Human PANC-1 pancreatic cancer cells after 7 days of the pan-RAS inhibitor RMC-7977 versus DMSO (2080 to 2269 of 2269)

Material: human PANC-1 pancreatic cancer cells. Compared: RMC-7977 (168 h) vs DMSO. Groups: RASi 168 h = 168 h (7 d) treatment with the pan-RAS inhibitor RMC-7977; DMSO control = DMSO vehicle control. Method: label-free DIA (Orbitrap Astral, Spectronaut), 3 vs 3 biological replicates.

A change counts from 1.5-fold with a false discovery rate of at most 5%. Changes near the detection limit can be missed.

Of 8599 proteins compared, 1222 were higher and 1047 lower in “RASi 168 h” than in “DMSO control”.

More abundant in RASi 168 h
Actin filament-associated protein 1 (AFAP1); 1.6×, 3/3 agree
Glucosamine-6-phosphate deaminase 1 (GNPDA1); 1.6×, 3/3 agree
Thymidine kinase 2, mitochondrial (TK2); 1.6×, 3/3 agree
Protein phosphatase 3 catalytic subunit alpha (PPP3CA); 1.6×, 3/3 agree
Cytohesin-3 (CYTH3); 1.6×, 3/3 agree
Prostaglandin reductase 1 (PTGR1); 1.6×, 3/3 agree
Tubulin-specific chaperone A (TBCA); 1.6×, 3/3 agree
Transmembrane protein 126A (TMEM126A); 1.6×, 3/3 agree
Secernin-1 (SCRN1); 1.6×, 3/3 agree
Putative hydroxypyruvate isomerase (HYI); 1.6×, 3/3 agree
Phosphatidylethanolamine-binding protein 1 (PEBP1); 1.6×, 3/3 agree
Ras-related protein Rap-2a (RAP2A); 1.6×, 3/3 agree
FUN14 domain-containing protein 2 (FUNDC2); 1.6×, 3/3 agree
Spermidine synthase (SRM); 1.6×, 3/3 agree
Phagosome assembly factor 1 (PHAF1); 1.6×, 3/3 agree
Aldehyde dehydrogenase X, mitochondrial (ALDH1B1); 1.6×, 3/3 agree
Mannose-6-phosphate isomerase (MPI); 1.6×, 3/3 agree
GH3 domain-containing protein (GHDC); 1.6×, 3/3 agree
Sulfate transporter (SLC26A2); 1.6×, 3/3 agree
DNA polymerase zeta catalytic subunit (REV3L); 1.6×, 3/3 agree
Phospholipase D1 (PLD1); 1.6×, 3/3 agree
Flavin reductase (NADPH) (BLVRB); 1.6×, 3/3 agree
Protein Smaug homolog 1 (SAMD4A); 1.6×, 3/3 agree
Bcl-2-like protein 13 (BCL2L13); 1.6×, 3/3 agree
NADH dehydrogenase [ubiquinone] 1 alpha subcomplex subunit 13 (NDUFA13); 1.6×, 3/3 agree
Thy-1 membrane glycoprotein (THY1); 1.6×, 3/3 agree
Pleckstrin homology-like domain family B member 2 (PHLDB2); 1.6×, 3/3 agree
Heparan sulfate 2-O-sulfotransferase 1 (HS2ST1); 1.6×, 3/3 agree
RNA-binding protein Musashi homolog 2 (MSI2); 1.6×, 3/3 agree
Rho GTPase-activating protein 17 (ARHGAP17); 1.6×, 3/3 agree
14 kDa phosphohistidine phosphatase (PHPT1); 1.6×, 3/3 agree
Ral GTPase-activating protein subunit alpha-2 (RALGAPA2); 1.6×, 3/3 agree
Conserved oligomeric Golgi complex subunit 8 (COG8); 1.6×, 3/3 agree
Membrane progestin receptor alpha (PAQR7); 1.6×, 3/3 agree
Caspase-6 (CASP6); 1.6×, 3/3 agree
Cytosolic iron-sulfur assembly component 2A (CIAO2A); 1.6×, 3/3 agree
Cdc42-interacting protein 4 (TRIP10); 1.6×, 3/3 agree
Coiled-coil domain-containing protein 186 (CCDC186); 1.6×, 3/3 agree
Serine/threonine-protein kinase ULK2 (ULK2); 1.6×, 3/3 agree
Leucine zipper putative tumor suppressor 2 (LZTS2); 1.6×, 3/3 agree
Solute carrier family 66 member 2 (SLC66A2); 1.6×, 3/3 agree
NADH-cytochrome b5 reductase 2 (CYB5R2); 1.6×, 3/3 agree
2-oxoisovalerate dehydrogenase subunit alpha, mitochondrial (BCKDHA); 1.6×, 3/3 agree
Carnitine O-palmitoyltransferase 1, liver isoform (CPT1A); 1.6×, 3/3 agree
Patatin-like phospholipase domain-containing protein 6 (PNPLA6); 1.6×, 3/3 agree
Copper chaperone for superoxide dismutase (CCS); 1.6×, 3/3 agree
CDP-diacylglycerol--inositol 3-phosphatidyltransferase (CDIPT); 1.6×, 3/3 agree
Choline transporter-like protein 1 (SLC44A1); 1.6×, 3/3 agree
WD repeat, SAM and U-box domain-containing protein 1 (WDSUB1); 1.6×, 3/3 agree
DnaJ homolog subfamily B member 2 (DNAJB2); 1.6×, 3/3 agree
FERM domain-containing protein 8 (FRMD8); 1.5×, 3/3 agree
Lysyl oxidase homolog 2 (LOXL2); 1.5×, 3/3 agree
Immunoglobulin superfamily member 3 (IGSF3); 1.5×, 3/3 agree
Major vault protein (MVP); 1.5×, 3/3 agree
Lipoma-preferred partner (LPP); 1.5×, 3/3 agree
ADP/ATP translocase 1 (SLC25A4); 1.5×, 3/3 agree
Ezrin (EZR); 1.5×, 3/3 agree
Sterol-4-alpha-carboxylate 3-dehydrogenase, decarboxylating (NSDHL); 1.5×, 3/3 agree
Cytochrome c oxidase subunit 7A2, mitochondrial (COX7A2); 1.5×, 3/3 agree
Proto-oncogene tyrosine-protein kinase Src (SRC); 1.5×, 3/3 agree
Protein Hook homolog 3 (HOOK3); 1.5×, 3/3 agree
Transcription elongation factor A protein-like 3 (TCEAL3); 1.5×, 3/3 agree
Keratinocyte-associated transmembrane protein 2 (KCT2); 1.5×, 3/3 agree
[Pyruvate dehydrogenase (acetyl-transferring)] kinase isozyme 3, mitochondrial (PDK3); 1.5×, 3/3 agree
Septin-5 (SEPTIN5); 1.5×, 3/3 agree
Galectin-related protein (LGALSL); 1.5×, 3/3 agree
Ankyrin repeat domain-containing protein 46 (ANKRD46); 1.5×, 3/3 agree
V-type proton ATPase catalytic subunit A (ATP6V1A); 1.5×, 3/3 agree
Zinc transporter ZIP11 (SLC39A11); 1.5×, 3/3 agree
Phosphoacetylglucosamine mutase (PGM3); 1.5×, 3/3 agree
Trifunctional enzyme subunit alpha, mitochondrial (HADHA); 1.5×, 3/3 agree
Antigen peptide transporter 1 (TAP1); 1.5×, 3/3 agree
Succinate dehydrogenase [ubiquinone] iron-sulfur subunit, mitochondrial (SDHB); 1.5×, 3/3 agree
Interleukin-6 receptor subunit beta (IL6ST); 1.5×, 3/3 agree
Glutaredoxin-1 (GLRX); 1.5×, 3/3 agree
Transmembrane protein 19 (TMEM19); 1.5×, 3/3 agree
NADH-ubiquinone oxidoreductase 75 kDa subunit, mitochondrial (NDUFS1); 1.5×, 3/3 agree
1-acyl-sn-glycerol-3-phosphate acyltransferase delta (AGPAT4); 1.5×, 3/3 agree
Ceramide glucosyltransferase (UGCG); 1.5×, 3/3 agree
Destrin (DSTN); 1.5×, 3/3 agree
Cofilin-2 (CFL2); 1.5×, 3/3 agree
Band 4.1-like protein 4B (EPB41L4B); 1.5×, 3/3 agree
Ribosome-releasing factor 2, mitochondrial (GFM2); 1.5×, 3/3 agree
Glutathione S-transferase LANCL1 (LANCL1); 1.5×, 3/3 agree
Plasma alpha-L-fucosidase (FUCA2); 1.5×, 3/3 agree
Protein YIPF5 (YIPF5); 1.5×, 3/3 agree
Phosphopantothenate--cysteine ligase (PPCS); 1.5×, 3/3 agree
CCN family member 2 (CCN2); 1.5×, 3/3 agree
Erlin-2 (ERLIN2); 1.5×, 3/3 agree
(3R)-3-hydroxyacyl-CoA dehydrogenase (HSD17B8); 1.5×, 3/3 agree
Vitamin K epoxide reductase complex subunit 1-like protein 1 (VKORC1L1); 1.5×, 3/3 agree
Carboxypeptidase D (CPD); 1.5×, 3/3 agree
Ras-related protein Rab-31 (RAB31); 1.5×, 3/3 agree
ATP synthase F(0) complex subunit e, mitochondrial (ATP5ME); 1.5×, 3/3 agree
Apoptosis-stimulating of p53 protein 1 (PPP1R13B); 1.5×, 3/3 agree
Putative hydrolase DDAH2 (DDAH2); 1.5×, 3/3 agree
Protein FAM234A (FAM234A); 1.5×, 3/3 agree
Neuroplastin (NPTN); 1.5×, 3/3 agree
Sorbitol dehydrogenase (SORD); 1.5×, 3/3 agree
E3 ubiquitin-protein ligase RNF185 (RNF185); 1.5×, 3/3 agree
ADP-ribose pyrophosphatase, mitochondrial (NUDT9); 1.5×, 3/3 agree
All-trans-retinol 13,14-reductase (RETSAT); 1.5×, 3/3 agree
Aprataxin and PNK-like factor (APLF); 1.5×, 3/3 agree
Alpha-aminoadipic semialdehyde dehydrogenase (ALDH7A1); 1.5×, 3/3 agree
Ras-related protein Rab-30 (RAB30); 1.5×, 3/3 agree
Alanine aminotransferase 2 (GPT2); 1.5×, 3/3 agree
Peroxiredoxin-5, mitochondrial (PRDX5); 1.5×, 3/3 agree
E3 ubiquitin-protein ligase CBL-B (CBLB); 1.5×, 3/3 agree
Monocarboxylate transporter 1 (SLC16A1); 1.5×, 3/3 agree
Septin-8 (SEPTIN8); 1.5×, 3/3 agree
Diphosphomevalonate decarboxylase (MVD); 1.5×, 3/3 agree
Transmembrane protein 135 (TMEM135); 1.5×, 3/3 agree
Apoptosis-inducing factor 1, mitochondrial (AIFM1); 1.5×, 3/3 agree
Probable E3 ubiquitin-protein ligase HECTD4 (HECTD4); 1.5×, 3/3 agree
Reticulocalbin-3 (RCN3); 1.5×, 3/3 agree
ATP synthase F(1) complex subunit delta, mitochondrial (ATP5F1D); 1.5×, 3/3 agree
Quinone oxidoreductase (CRYZ); 1.5×, 3/3 agree
Ribulose-phosphate 3-epimerase (RPE); 1.5×, 3/3 agree
Small ribosomal subunit protein uS14 (RPS29); 1.5×, 3/3 agree
Mitochondrial inner membrane m-AAA protease component AFG3L2 (AFG3L2); 1.5×, 3/3 agree
N-myc-interactor (NMI); 1.5×, 3/3 agree
Heterogeneous nuclear ribonucleoprotein H2 (HNRNPH2); 1.5×, 3/3 agree
Translocating chain-associated membrane protein 1 (TRAM1); 1.5×, 3/3 agree
Mitochondrial basic amino acids transporter (SLC25A29); 1.5×, 3/3 agree
NADH dehydrogenase [ubiquinone] iron-sulfur protein 4, mitochondrial (NDUFS4); 1.5×, 3/3 agree
Actin-binding LIM protein 1 (ABLIM1); 1.5×, 3/3 agree
Delta-aminolevulinic acid dehydratase (ALAD); 1.5×, 3/3 agree
Non-selective voltage-gated ion channel VDAC2 (VDAC2); 1.5×, 3/3 agree
Actin filament-associated protein 1-like 2 (AFAP1L2); 1.5×, 3/3 agree
Rho-related GTP-binding protein RhoD (RHOD); 1.5×, 3/3 agree
DCN1-like protein 3 (DCUN1D3); 1.5×, 3/3 agree
H(+)/Cl(-) exchange transporter 3 (CLCN3); 1.5×, 3/3 agree
Glycogen phosphorylase, liver form (PYGL); 1.5×, 3/3 agree
Peroxisomal trans-2-enoyl-CoA reductase (PECR); 1.5×, 3/3 agree
OCIA domain-containing protein 1 (OCIAD1); 1.5×, 3/3 agree
Leucine-rich repeat-containing protein 58 (LRRC58); 1.5×, 3/3 agree
NAD(P)H pyrophosphatase NUDT13, mitochondrial (NUDT13); 1.5×, 3/3 agree
Peripheral plasma membrane protein CASK (CASK); 1.5×, 3/3 agree
NAD-dependent malic enzyme, mitochondrial (ME2); 1.5×, 3/3 agree
Triokinase/FMN cyclase (TKFC); 1.5×, 3/3 agree
Cytochrome c oxidase subunit 5A, mitochondrial (COX5A); 1.5×, 3/3 agree
Mitochondrial fission 1 protein (FIS1); 1.5×, 3/3 agree
Myosin-9 (MYH9); 1.5×, 3/3 agree
Catenin alpha-1 (CTNNA1); 1.5×, 3/3 agree
Tudor domain-containing protein 7 (TDRD7); 1.5×, 3/3 agree
Tropomyosin alpha-1 chain (TPM1); 1.5×, 3/3 agree
Coiled-coil domain-containing protein 90B, mitochondrial (CCDC90B); 1.5×, 3/3 agree
Kin of IRRE-like protein 1 (KIRREL1); 1.5×, 3/3 agree
Ubiquitin carboxyl-terminal hydrolase MINDY-1 (MINDY1); 1.5×, 3/3 agree
Cytochrome c oxidase subunit 4 isoform 1, mitochondrial (COX4I1); 1.5×, 3/3 agree
Syntaxin-binding protein 5 (STXBP5); 1.5×, 3/3 agree
Peroxisomal acyl-coenzyme A oxidase 1 (ACOX1); 1.5×, 3/3 agree
Small glutamine-rich tetratricopeptide repeat-containing protein beta (SGTB); 1.5×, 3/3 agree
Flotillin-1 (FLOT1); 1.5×, 3/3 agree
Pyruvate dehydrogenase protein X component, mitochondrial (PDHX); 1.5×, 3/3 agree
Zinc transporter ZIP1 (SLC39A1); 1.5×, 3/3 agree
Solute carrier family 25 member 3 (SLC25A3); 1.5×, 3/3 agree
UTP--glucose-1-phosphate uridylyltransferase (UGP2); 1.5×, 3/3 agree
Calcium-independent phospholipase A2-gamma (PNPLA8); 1.5×, 3/3 agree
Membrane-bound glycerophospholipid O-acyltransferase 2 (MBOAT2); 1.5×, 3/3 agree
Phosphatidylinositol 5-phosphate 4-kinase type-2 gamma (PIP4K2C); 1.5×, 3/3 agree
Palmitoyl-protein thioesterase ABHD10, mitochondrial (ABHD10); 1.5×, 3/3 agree
Glycogen debranching enzyme (AGL); 1.5×, 3/3 agree
2,4-dienoyl-CoA reductase [(3E)-enoyl-CoA-producing], mitochondrial (DECR1); 1.5×, 3/3 agree
Cytoskeleton-associated protein 4 (CKAP4); 1.5×, 3/3 agree
UDP-galactose translocator (SLC35A2); 1.5×, 3/3 agree

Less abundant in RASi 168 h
Neuron navigator 1 (NAV1); 1.5×, 3/3 agree
Zinc finger protein 780A (ZNF780A); 1.5×, 3/3 agree
Calcium/calmodulin-dependent protein kinase kinase 1 (CAMKK1); 1.5×, 3/3 agree
Bromodomain-containing protein 9 (BRD9); 1.5×, 3/3 agree
UDP-N-acetylhexosamine pyrophosphorylase (UAP1); 1.5×, 3/3 agree
Mitochondrial fission regulator 1 (MTFR1); 1.5×, 3/3 agree
Polycomb group RING finger protein 1 (PCGF1); 1.5×, 3/3 agree
Bromodomain-containing protein 1 (BRD1); 1.5×, 3/3 agree
Exportin-6 (XPO6); 1.5×, 3/3 agree
Menin (MEN1); 1.5×, 3/3 agree
Ligand-dependent corepressor (LCOR); 1.5×, 3/3 agree
Serine/threonine-protein kinase RIO1 (RIOK1); 1.5×, 3/3 agree
Adenylate kinase isoenzyme 6 (AK6); 1.5×, 3/3 agree
Retinoic acid-induced protein 1 (RAI1); 1.5×, 3/3 agree
Glutamate-rich WD repeat-containing protein 1 (GRWD1); 1.5×, 3/3 agree
B-cell CLL/lymphoma 9 protein (BCL9); 1.5×, 3/3 agree
Zinc-regulated GTPase metalloprotein activator 1B (ZNG1B); 1.5×, 3/3 agree
HMG domain-containing protein 4 (HMGXB4); 1.5×, 3/3 agree
Phosphatidylinositol 4-kinase beta (PI4KB); 1.5×, 3/3 agree
Ensconsin (MAP7); 1.5×, 3/3 agree
Coiled-coil domain-containing protein 82 (CCDC82); 1.5×, 3/3 agree
Histone-lysine N-methyltransferase KMT5B (KMT5B); 1.5×, 3/3 agree
DNA polymerase kappa (POLK); 1.5×, 3/3 agree
Mitochondrial mRNA pseudouridine synthase RPUSD3 (RPUSD3); 1.5×, 3/3 agree